Lipids of the optic chiasm in sham-operated Xenopus laevis frogs, negative ion mode

Young transgenic Xenopus laevis frogs carrying an islet2b-driven GFP reporter in retinal ganglion cells had sham surgery on the left optic nerve, serving as controls for optic nerve crush. Unlike mammals, these frogs regrow retinal ganglion cell axons after optic nerve injury. The optic chiasm, where the optic nerves meet and partly cross, was collected weeks later, and its lipids were extracted and profiled by reversed-phase LC-MS/MS in negative ion mode.

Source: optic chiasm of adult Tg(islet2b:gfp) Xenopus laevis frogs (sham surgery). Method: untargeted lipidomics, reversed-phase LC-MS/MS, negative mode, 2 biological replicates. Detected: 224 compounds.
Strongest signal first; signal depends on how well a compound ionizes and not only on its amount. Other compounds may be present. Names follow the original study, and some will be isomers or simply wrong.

  PE O-18:2_18:1
  PC 16:0_18:1
  HexCer 16:0;O2/26:2
  PC 16:0_16:1
  PE O-18:2_16:0
  PC O-18:1_16:0
  HexCer 18:0;O3/24:2
  PC 16:0_22:6
  PE 18:0_20:4
  HexCer 16:0;O2/24:2
  PE 16:0_22:6
  PE O-18:2_16:1
  PE O-18:2_20:1
  LPE 22:6
  LPC 16:1
  PE O-18:2_20:4
  PC 18:0_18:1
  LPC 18:1
  PE O-18:1_22:6
  PC 16:0_16:0
  PE O-18:2_22:6
  SM 34:1;O2
  Cer 18:1;O2/24:1
  PE O-18:2_20:2
  HexCer 22:2;O2/18:0
  PC 16:1_18:1
  PC 18:1_15:0
  PE O-18:1_18:1
  PE O-18:2_20:5
  PE O-18:2_20:3
  PC 16:0_20:4
  PE O-18:2_18:2
  PE 18:0_20:5
  PC 16:0_20:5
  HexCer 22:1;O3/18:1
  PC O-15:0_18:1
  PE 18:0_22:6
  PE O-18:1_20:4
  PC O-16:1_16:0
  PE 18:1_22:6
  PE O-16:1_22:6
  LPC 16:0
  PE 18:1_18:1
  LPE 20:4
  SM 39:3;O3
  HexCer 40:1;O2
  ST 42:2;O2
  HexCer 42:2;O3
  PC 18:1_18:1
  PE 16:0_18:1
  HexCer 22:2;O2/16:0
  PE 22:6_22:6
  PE 16:0_20:5
  PE 22:5_22:6
  PC O-33:1
  PE 16:0_20:4
  PE O-16:1_20:4
  LPC 22:6
  PE O-16:1_20:5
  FA 18:1
  PI 18:0_20:4
  PC O-18:1_18:1
  PC 18:0_20:4
  PI 18:1_20:4
  HexCer 41:2;O2
  LPC 15:1
  SM 18:1;O2/16:0
  LPC 20:4
  Cer 18:1;O2/18:0
  HexCer 42:2;O2
  PC 16:1_16:1
  HexCer 40:2;O3
  HexCer 18:1;O3/22:1
  PC 14:0_16:0
  PE O-18:3_20:2
  HexCer 18:0;O2/18:1
  PC O-16:2_22:6
  PC 16:0_18:0
  PS 15:0_18:1
  LPC 15:0
  PC 18:0_22:6
  HexCer 16:0;O2/22:1
  Cer 18:1;O2/16:0
  LPA 28:2
  FA 20:4
  PE O-16:1_16:1
  PE 16:1_18:1
  HexCer 42:1;O3
  LPE 18:1
  PC O-13:0_20:1
  HexCer 16:0;O2/20:1
  FA 22:6
  PE 18:1_20:4
  PE 18:1_20:5
  PE O-18:2_17:1
  PC O-14:1_22:6
  HexCer 40:2;O2
  ST 36:1;O2
  LPE 18:0
  PE 18:0_18:1
  HexCer 20:1;O3/20:1
  PE O-16:1_20:3
  PE 20:1_16:0
  SM 36:1;O2
  PC O-14:1_20:4
  LPC 18:2
  PC 18:1_20:5
  HexCer 38:2;O2
  PE 20:4_22:6
  PC 15:0_20:5
  PC 18:1_20:4
  PC O-16:2_20:2
  HexCer 36:1;O2
  PC O-18:1_20:5
  PE 18:0_20:3
  SM 40:1;O2
  PE 22:3_18:1
  LPC 20:5
  PC 16:0_18:2
  LPE 20:5
  PC 18:0_20:5
  MGMG 16:0
  SM 37:4;O3
  HexCer 20:0;O3/20:1
  PC O-18:4_2:0
  Cer 36:1;O2
  LPE 19:1
  LPC P-15:2
  Cer 18:1;O2/22:1
  FA 16:0
  PI 22:6_18:0
  PC O-18:2_18:1
  ST 40:2;O2
  PC O-18:1_20:4
  HexCer 40:1;O3
  PC O-16:1_2:0
  Cer 42:2;O2
  PC O-14:1_20:5
  PI 20:4_18:1
  LPE O-18:2
  LPE P-18:1
  LPE 16:1
  SM 42:1;O2
  PE O-18:2_22:5
  LPE 16:0
  PE 20:4_22:5
  PE O-18:1_20:3
  PC O-16:2_18:2
  PC 16:1_20:5
  FA 18:0
  PC 20:5_22:6
  PE 16:1_22:6
  BMP 18:1_18:1
  LPE 18:2
  PS 18:0_18:1
  HexCer 20:0;O2/18:1
  LPE 22:5
  HexCer 42:3;O2
  PC O-18:1_22:6
  MGMG 16:1
  PE O-16:2_22:6
  SM 42:3;O2
  PE 18:0_22:4
  PE O-20:6_18:1
  PC O-18:1_17:1
  LPE 22:4
  PE 18:0_20:0
  PE 24:5_16:0
  LPE 17:1
  LPC 18:0
  LPC 20:3
  LPE 20:3
  LPE O-16:1
  PE O-18:2_16:2
  PE 18:2_22:6
  LPE O-18:1
  FA 20:5
  FA 16:1
  PE 16:0_16:1
  LPC 22:5
  Cer 40:2;O2
  PC O-38:6
  PE O-18:3_20:5
  PC O-16:2_17:1
  PC 20:4_20:5
  PE 20:4_20:4
  PI 40:6
  PE 18:1_20:1
  SM 39:4;O3
  PC O-16:0_16:0
  PC 30:2_6:1;COOH
  FA 18:2
  PE O-20:2_20:1
  PC 15:0_16:0;COOH
  LPC 17:1
  HexCer 43:2;O2
  PC 20:5_20:5
  LPS 22:6
  PE 16:1_20:4
  LPC 22:4
  MGMG 18:1
  PE 20:5_22:5
  SM 36:0;O3
  PC 18:1_20:1
  FA 20:3
  LPC O-18:1
  LPC 16:2
  FA 22:5
  LPC 14:0
  LPE 20:2
  PE O-16:2_16:1
  PC O-20:6_18:0
  LPC O-17:1
  LPC 20:2
  PE 22:6_24:6
  PC 31:1
  PC 16:0_20:0
  PC 19:1_18:1
  LPE 21:1
  PE 38:0
  FA 22:4
  PE 18:2_20:4
  LPC O-16:0
  PC 22:6_22:6

Ether-linked phosphatidylethanolamines (plasmalogen-type PE O- species) and hexosylceramides rank near the top, which fits a myelinated white-matter tract. Docosahexaenoic acid (22:6) turns up in many PE, PC and lysophospholipid species, as expected for neural tissue. Signal strength differs between lipid classes, so rank order across classes does not reflect true relative amounts.